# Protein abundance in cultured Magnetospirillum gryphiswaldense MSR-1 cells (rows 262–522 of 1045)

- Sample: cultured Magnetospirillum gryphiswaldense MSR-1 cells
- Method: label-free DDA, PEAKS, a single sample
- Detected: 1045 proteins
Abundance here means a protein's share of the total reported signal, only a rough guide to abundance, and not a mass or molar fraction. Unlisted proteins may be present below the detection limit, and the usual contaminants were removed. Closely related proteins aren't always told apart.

262. Dps family protein (WP_024082373.1) | 440 ppm
263. 30S ribosomal protein S7 (WP_024078295.1) | 440 ppm
264. 50S ribosomal protein L5 (WP_197538547.1) | 440 ppm
265. riboflavin synthase (WP_024079414.1) | 440 ppm
266. elongation factor P (WP_024078497.1) | 440 ppm
267. hypothetical protein (WP_024081743.1) | 440 ppm
268. alkene reductase (WP_024082204.1) | 440 ppm
269. hypothetical protein (WP_052588956.1) | 430 ppm
270. DUF3576 domain-containing protein (WP_024081619.1) | 430 ppm
271. zinc-finger domain-containing protein (WP_024081269.1) | 420 ppm
272. hypothetical protein (WP_024079472.1) | 420 ppm
273. SiaB family protein kinase (WP_024081124.1) | 420 ppm
274. serine hydroxymethyltransferase (WP_024079417.1) | 410 ppm
275. FIST signal transduction protein (WP_024079476.1) | 410 ppm
276. rhodanese-like domain-containing protein (WP_024078724.1) | 400 ppm
277. 3 4-dihydroxy-2-butanone-4-phosphate synthase (WP_052588878.1) | 400 ppm
278. COG4223 family protein (WP_024079155.1) | 400 ppm
279. enoyl-CoA hydratase (WP_024081060.1) | 400 ppm
280. UDP-N-acetylglucosamine 1-carboxyvinyltransferase (WP_024078594.1) | 390 ppm
281. RNA chaperone Hfq (WP_024079387.1) | 390 ppm
282. carboxymuconolactone decarboxylase family protein (WP_024081427.1) | 390 ppm
283. RNA polymerase-binding protein DksA (WP_024080334.1) | 390 ppm
284. 50S ribosomal protein L28 (WP_024080870.1) | 390 ppm
285. methyl-accepting chemotaxis protein (WP_024080234.1) | 380 ppm
286. 30S ribosomal protein S11 (WP_024078320.1) | 380 ppm
287. Probable membrane transporter protein MamO (mamO) | 370 ppm
288. class II fructose-bisphosphatase (WP_052589046.1) | 360 ppm
289. hypothetical protein (WP_024081132.1) | 360 ppm
290. succinyl-diaminopimelate desuccinylase (WP_024081711.1) | 360 ppm
291. phosphate acyltransferase PlsX (WP_024079403.1) | 350 ppm
292. ShlB/FhaC/HecB family hemolysin secretion/activation protein (WP_024080202.1) | 350 ppm
293. BolA family protein (WP_024082202.1) | 350 ppm
294. hypothetical protein (WP_024081452.1) | 350 ppm
295. heavy-metal-associated domain-containing protein (WP_024079127.1) | 350 ppm
296. globin-coupled sensor protein (WP_024080237.1) | 340 ppm
297. Cell division protein FtsZ (ftsZ) | 340 ppm
298. Lrp/AsnC ligand binding domain-containing protein (WP_024080224.1) | 340 ppm
299. zinc ribbon domain-containing protein YjdM (WP_024080057.1) | 340 ppm
300. VOC family protein (WP_234016282.1) | 340 ppm
301. protein phosphatase CheZ (WP_024081849.1) | 340 ppm
302. metalloprotease TldD (WP_024079223.1) | 330 ppm
303. acyl-CoA dehydrogenase family protein (WP_024080846.1) | 330 ppm
304. MucR family transcriptional regulator (WP_024079419.1) | 330 ppm
305. flagellar biosynthesis regulator FlaF (WP_024082337.1) | 330 ppm
306. MlaC/ttg2D family ABC transporter substrate-binding protein (WP_158497772.1) | 320 ppm
307. MaoC family dehydratase (WP_024080452.1) | 320 ppm
308. hypothetical protein (WP_024078857.1) | 320 ppm
309. TMEM43 family protein (WP_024079826.1) | 320 ppm
310. cytochrome D1 domain-containing protein (WP_024079638.1) | 320 ppm
311. phosphatidylserine decarboxylase family protein (WP_024078704.1) | 320 ppm
312. DNA-directed RNA polymerase subunit beta (WP_024078290.1) | 300 ppm
313. tryptophan synthase subunit alpha (WP_024079980.1) | 300 ppm
314. pantetheine-phosphate adenylyltransferase (WP_041633455.1) | 300 ppm
315. 50S ribosomal protein L10 (WP_024078288.1) | 300 ppm
316. response regulator (WP_024078539.1) | 300 ppm
317. magnetic particle specific iron-binding protein Mms6 (WP_024080605.1) | 300 ppm
318. STAS domain-containing protein (WP_024079235.1) | 300 ppm
319. signal peptide peptidase SppA (WP_024082370.1) | 300 ppm
320. efflux RND transporter periplasmic adaptor subunit (WP_024079169.1) | 300 ppm
321. TRAP transporter small permease (WP_024080387.1) | 300 ppm
322. GH1 family beta-glucosidase (WP_041634644.1) | 290 ppm
323. Liposome tubulation protein MamY (mamY) | 290 ppm
324. aliphatic sulfonate ABC transporter substrate-binding protein (WP_024080966.1) | 290 ppm
325. ABC transporter substrate-binding protein (WP_024080052.1) | 290 ppm
326. hypothetical protein (WP_024082374.1) | 280 ppm
327. pyruvate dehydrogenase complex dihydrolipoamide acetyltransferase (WP_024079216.1) | 280 ppm
328. beta-ketoacyl-ACP synthase II (WP_024079721.1) | 280 ppm
329. adenosine kinase (WP_024081348.1) | 280 ppm
330. phasin family protein (WP_024081136.1) | 280 ppm
331. 50S ribosomal protein L15 (WP_024078316.1) | 280 ppm
332. hemerythrin domain-containing protein (WP_024078533.1) | 280 ppm
333. anthranilate phosphoribosyltransferase (WP_024079120.1) | 280 ppm
334. hypothetical protein (WP_024081405.1) | 280 ppm
335. glucose-1-phosphate adenylyltransferase (WP_024079100.1) | 270 ppm
336. hypothetical protein (WP_024081312.1) | 270 ppm
337. FecR family protein (WP_024079779.1) | 270 ppm
338. Multi-heme protein MamP (mamP) | 270 ppm
339. trans-sulfuration enzyme family protein (WP_024080961.1) | 260 ppm
340. STAS domain-containing protein (WP_024079971.1) | 260 ppm
341. 3-deoxy-manno-octulosonate cytidylyltransferase (WP_024082005.1) | 260 ppm
342. 30S ribosomal protein S5 (WP_024078314.1) | 260 ppm
343. 6-phosphofructokinase (WP_024078381.1) | 260 ppm
344. response regulator (WP_041634081.1) | 260 ppm
345. WP_024079998.1 | 260 ppm
346. histidine triad nucleotide-binding protein (WP_024081632.1) | 250 ppm
347. hypothetical protein (WP_024079247.1) | 250 ppm
348. Magnetosome protein MamM (mamM) | 250 ppm
349. helix-turn-helix domain-containing protein (WP_024080076.1) | 250 ppm
350. F0F1 ATP synthase subunit delta (WP_024082020.1) | 250 ppm
351. flagellar basal body P-ring protein FlgI (WP_024080336.1) | 240 ppm
352. phosphoribosylanthranilate isomerase (WP_024081974.1) | 240 ppm
353. c-type cytochrome (WP_024080999.1) | 240 ppm
354. YcjF family protein (WP_024079869.1) | 240 ppm
355. MBL fold metallo-hydrolase (WP_024078649.1) | 240 ppm
356. iron-sulfur cluster insertion protein ErpA (WP_024079283.1) | 240 ppm
357. phage tail protein (WP_024079542.1) | 240 ppm
358. chemotaxis protein CheW (WP_024079232.1) | 240 ppm
359. iron donor protein CyaY (WP_024079157.1) | 240 ppm
360. tol-pal system protein YbgF (WP_084028225.1) | 230 ppm
361. ribosome maturation factor RimP (WP_024081791.1) | 230 ppm
362. hypothetical protein (WP_024080283.1) | 230 ppm
363. flagellar hook-length control protein FliK (WP_024081157.1) | 230 ppm
364. outer membrane lipid asymmetry maintenance protein MlaD (WP_024079078.1) | 230 ppm
365. diaminopimelate decarboxylase (WP_024081806.1) | 230 ppm
366. PHA/PHB synthase family protein (WP_024082167.1) | 230 ppm
367. M16 family metallopeptidase (WP_024081253.1) | 220 ppm
368. Magnetosome protein MamD (mamD) | 220 ppm
369. leucyl aminopeptidase (WP_024082130.1) | 220 ppm
370. LptA/OstA family protein (WP_024082259.1) | 220 ppm
371. phosphoenolpyruvate carboxykinase (GTP) (WP_024080003.1) | 220 ppm
372. iron-containing alcohol dehydrogenase (WP_024079149.1) | 220 ppm
373. imidazole glycerol phosphate synthase subunit HisF (WP_024081635.1) | 220 ppm
374. S-methyl-5-thioribose-1-phosphate isomerase (WP_024081003.1) | 220 ppm
375. helix-turn-helix domain-containing protein (WP_024078416.1) | 220 ppm
376. DUF6489 family protein (WP_024081467.1) | 220 ppm
377. LolA family protein (WP_024081444.1) | 220 ppm
378. 3-deoxy-8-phosphooctulonate synthase (WP_024079209.1) | 220 ppm
379. hypothetical protein (WP_024080201.1) | 220 ppm
380. 2-hydroxyacid dehydrogenase (WP_024082070.1) | 220 ppm
381. 3-isopropylmalate dehydratase small subunit (WP_024081700.1) | 220 ppm
382. Ig-like domain-containing protein (WP_024081401.1) | 210 ppm
383. peptide chain release factor 2 (WP_024079053.1) | 210 ppm
384. DUF2059 domain-containing protein (WP_024081735.1) | 210 ppm
385. hypothetical protein (WP_024080096.1) | 210 ppm
386. quinone-dependent dihydroorotate dehydrogenase (WP_024081165.1) | 210 ppm
387. fumarate hydratase (WP_024079694.1) | 210 ppm
388. complement resistance protein TraT (WP_024079055.1) | 210 ppm
389. dihydroorotase (WP_024078552.1) | 210 ppm
390. preprotein translocase subunit SecG (WP_024079207.1) | 210 ppm
391. response regulator (WP_024081789.1) | 210 ppm
392. alpha-2-macroglobulin family protein (WP_024081683.1) | 200 ppm
393. glycine cleavage system protein GcvH (WP_041634549.1) | 200 ppm
394. methyl-accepting chemotaxis protein (WP_024082377.1) | 200 ppm
395. hypothetical protein (WP_024082253.1) | 200 ppm
396. acetolactate synthase small subunit (WP_024078699.1) | 200 ppm
397. outer membrane protein assembly factor BamE (WP_024079407.1) | 200 ppm
398. SDR family oxidoreductase (WP_024080654.1) | 200 ppm
399. aspartate carbamoyltransferase catalytic subunit (WP_024078551.1) | 190 ppm
400. 50S ribosomal protein L22 (WP_024078302.1) | 190 ppm
401. CBS domain-containing protein (WP_024081137.1) | 190 ppm
402. phosphoserine phosphatase SerB (WP_024078702.1) | 190 ppm
403. succinate dehydrogenase iron-sulfur subunit (WP_024080438.1) | 190 ppm
404. NADH:ubiquinone oxidoreductase subunit NDUFA12 (WP_024079080.1) | 190 ppm
405. phosphoribosylformylglycinamidine synthase subunit PurQ (WP_024079804.1) | 190 ppm
406. 50S ribosomal protein L1 (WP_024078287.1) | 190 ppm
407. PTS sugar transporter subunit IIA (WP_041634269.1) | 190 ppm
408. DUF1013 domain-containing protein (WP_024079167.1) | 190 ppm
409. STAS domain-containing protein (WP_024080110.1) | 190 ppm
410. hypothetical protein (WP_024081365.1) | 180 ppm
411. redox-regulated ATPase YchF (WP_024080922.1) | 180 ppm
412. flavin reductase family protein (WP_024079347.1) | 180 ppm
413. integration host factor subunit alpha (WP_024079401.1) | 180 ppm
414. LPS assembly protein LptD (WP_024082117.1) | 180 ppm
415. quinolinate synthase NadA (WP_024080024.1) | 180 ppm
416. 2-oxoglutarate dehydrogenase E1 component (WP_024081747.1) | 180 ppm
417. flagellar motor switch protein FliG (WP_024081772.1) | 180 ppm
418. universal stress protein (WP_024079759.1) | 180 ppm
419. thioredoxin-disulfide reductase (WP_024080908.1) | 180 ppm
420. nicotinate-nucleotide--dimethylbenzimidazole phosphoribosyltransferase (WP_041633736.1) | 180 ppm
421. conserved exported protein of unknown function (WP_024079663.1) | 170 ppm
422. YbaB/EbfC family nucleoid-associated protein (WP_024080860.1) | 170 ppm
423. Asp-tRNA(Asn)/Glu-tRNA(Gln) amidotransferase subunit GatA (WP_024080695.1) | 170 ppm
424. beta-N-acetylhexosaminidase (WP_024079287.1) | 170 ppm
425. ADP-glyceromanno-heptose 6-epimerase (WP_024080987.1) | 170 ppm
426. DUF3035 domain-containing protein (WP_024080934.1) | 170 ppm
427. magnetosome protein MamS (WP_234016312.1) | 170 ppm
428. Magnetosome protein MamQ (mamQ) | 170 ppm
429. polysaccharide biosynthesis/export family protein (WP_024078851.1) | 160 ppm
430. flagellar basal body-associated FliL family protein (WP_024081854.1) | 160 ppm
431. 1-(5-phosphoribosyl)-5-[(5-phosphoribosylamino)methylideneamino]imidazole-4-carboxamide isomerase (WP_024081636.1) | 160 ppm
432. integration host factor subunit beta (WP_024081971.1) | 160 ppm
433. 3-mercaptopyruvate sulfurtransferase (WP_024079947.1) | 160 ppm
434. 2 3-bisphosphoglycerate-independent phosphoglycerate mutase (WP_024081031.1) | 160 ppm
435. ABC transporter substrate-binding protein (WP_024080400.1) | 160 ppm
436. ABC transporter substrate-binding protein (WP_024081681.1) | 160 ppm
437. Hpt domain-containing protein (WP_024080091.1) | 160 ppm
438. thiamine phosphate synthase (WP_024079014.1) | 160 ppm
439. 50S ribosomal protein L35 (WP_024081823.1) | 160 ppm
440. DUF3426 domain-containing protein (WP_024082030.1) | 160 ppm
441. TIGR00282 family metallophosphoesterase (WP_024079019.1) | 150 ppm
442. bifunctional methylenetetrahydrofolate dehydrogenase/methenyltetrahydrofolate cyclohydrolase FolD (WP_041634587.1) | 150 ppm
443. glutathione synthase (WP_041634706.1) | 150 ppm
444. bacteriohemerythrin (WP_024081171.1) | 150 ppm
445. pyruvate kinase (WP_024080265.1) | 150 ppm
446. ABC transporter substrate-binding protein (WP_024078674.1) | 150 ppm
447. PQQ-like beta-propeller repeat protein (WP_024078784.1) | 150 ppm
448. protein phosphatase CheZ (WP_024080664.1) | 150 ppm
449. (Fe-S)-binding protein (WP_024080044.1) | 150 ppm
450. translational GTPase TypA (WP_041634650.1) | 140 ppm
451. chemotaxis protein CheW (WP_024081083.1) | 140 ppm
452. protein-L-isoaspartate O-methyltransferase family protein (WP_024079319.1) | 140 ppm
453. 30S ribosomal protein S3 (WP_024078303.1) | 140 ppm
454. tryptophan synthase subunit beta (WP_024079981.1) | 140 ppm
455. nitrous oxide reductase family maturation protein NosD (WP_024079667.1) | 140 ppm
456. hypothetical protein (WP_024078471.1) | 140 ppm
457. 5-(carboxyamino)imidazole ribonucleotide mutase (WP_041633513.1) | 140 ppm
458. hypothetical protein (WP_024079076.1) | 140 ppm
459. pyridoxine 5'-phosphate synthase (WP_024079330.1) | 140 ppm
460. DUF4139 domain-containing protein (WP_024081664.1) | 140 ppm
461. flagellar hook-basal body complex protein (WP_024081159.1) | 140 ppm
462. TusE/DsrC/DsvC family sulfur relay protein (WP_024082039.1) | 140 ppm
463. exopolyphosphatase-related proteins (WP_024080436.1) | 140 ppm
464. SPOR domain-containing protein (WP_024079286.1) | 140 ppm
465. DUF2155 domain-containing protein (WP_024079077.1) | 140 ppm
466. TIGR02300 family protein (WP_024081957.1) | 130 ppm
467. carbonic anhydrase (WP_024079368.1) | 130 ppm
468. ribonuclease PH (WP_024081071.1) | 130 ppm
469. hypothetical protein (WP_024081620.1) | 130 ppm
470. isoprenoid biosynthesis glyoxalase ElbB (WP_024081250.1) | 130 ppm
471. Co2+/Mg2+ efflux protein ApaG (WP_024081703.1) | 130 ppm
472. hypothetical protein (WP_024079353.1) | 130 ppm
473. 30S ribosomal protein S4 (WP_024079523.1) | 130 ppm
474. MYG1 family protein (WP_024080045.1) | 130 ppm
475. NADH-quinone oxidoreductase subunit NuoI (WP_024079560.1) | 130 ppm
476. lipoprotein (WP_041634031.1) | 130 ppm
477. cysteine--tRNA ligase (WP_024078748.1) | 130 ppm
478. 30S ribosomal protein S17 (WP_024078306.1) | 130 ppm
479. hypothetical protein (WP_024079218.1) | 130 ppm
480. DUF2249 domain-containing protein (WP_024078531.1) | 130 ppm
481. YebC/PmpR family DNA-binding transcriptional regulator (WP_024079024.1) | 130 ppm
482. aspartate aminotransferase family protein (WP_024081135.1) | 130 ppm
483. cupin domain-containing protein (WP_024078576.1) | 130 ppm
484. YajQ family cyclic di-GMP-binding protein (WP_024078446.1) | 120 ppm
485. D-sedoheptulose 7-phosphate isomerase (WP_024081614.1) | 120 ppm
486. tetratricopeptide repeat protein (WP_024078783.1) | 120 ppm
487. YicC/YloC family endoribonuclease (WP_024080116.1) | 120 ppm
488. pyrroline-5-carboxylate reductase (WP_041634536.1) | 120 ppm
489. hypothetical protein (WP_024078470.1) | 120 ppm
490. acyl-CoA dehydrogenase (WP_024079853.1) | 120 ppm
491. biotin synthase BioB (WP_024079181.1) | 120 ppm
492. response regulator transcription factor CtrA (WP_024082208.1) | 120 ppm
493. DUF4198 domain-containing protein (WP_024081013.1) | 120 ppm
494. response regulator (WP_024082216.1) | 120 ppm
495. electron transfer flavoprotein subunit alpha/FixB family protein (WP_024079791.1) | 120 ppm
496. RidA family protein (WP_024079764.1) | 120 ppm
497. TldD/PmbA family protein (WP_024080883.1) | 120 ppm
498. ABC transporter substrate-binding protein (WP_024082238.1) | 110 ppm
499. glutathione-disulfide reductase (WP_024078730.1) | 110 ppm
500. bifunctional diaminohydroxyphosphoribosylaminopyrimidine deaminase/5-amino-6-(5-phosphoribosylamino)uracil reductase RibD (WP_041633466.1) | 110 ppm
501. rhodanese-like domain-containing protein (WP_024078805.1) | 110 ppm
502. NapC/NirT family cytochrome c (WP_024079643.1) | 110 ppm
503. 50S ribosomal protein L20 (WP_024081824.1) | 110 ppm
504. hypothetical protein (WP_024081362.1) | 110 ppm
505. bacteriohemerythrin (WP_024080613.1) | 110 ppm
506. pyruvate phosphate dikinase (WP_024082349.1) | 110 ppm
507. NUDIX domain-containing protein (WP_024079945.1) | 110 ppm
508. RT0821/Lpp0805 family surface protein (WP_024082183.1) | 110 ppm
509. O-acetylhomoserine aminocarboxypropyltransferase (WP_024078650.1) | 110 ppm
510. 50S ribosomal protein L11 (WP_024078286.1) | 110 ppm
511. NfeD family protein (WP_024082053.1) | 110 ppm
512. hypothetical protein (WP_024082242.1) | 100 ppm
513. metallopeptidase family protein (WP_024082219.1) | 100 ppm
514. substrate-binding domain-containing protein (WP_024079831.1) | 100 ppm
515. hypothetical protein (WP_024082089.1) | 100 ppm
516. DUF6468 domain-containing protein (WP_024081852.1) | 100 ppm
517. NADH-quinone oxidoreductase subunit NuoF (WP_084027958.1) | 100 ppm
518. HesB/IscA family protein (WP_024079625.1) | 100 ppm
519. DUF4197 domain-containing protein (WP_024079656.1) | 100 ppm
520. glutamine-hydrolyzing carbamoyl-phosphate synthase small subunit (WP_024081182.1) | 100 ppm
521. methyl-accepting chemotaxis protein (WP_024079231.1) | 100 ppm
522. efflux RND transporter periplasmic adaptor subunit (WP_024080352.1) | 100 ppm